Anhydroglucose

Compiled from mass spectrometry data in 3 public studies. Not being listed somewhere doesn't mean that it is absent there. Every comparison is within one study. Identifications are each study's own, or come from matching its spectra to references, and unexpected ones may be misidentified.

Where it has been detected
feces (Homo sapiens) | 1 study
blood plasma (Homo sapiens) | 1 study
thyroid (Homo sapiens) | 1 study
feces (microbial community with Homo sapiens) | 1 study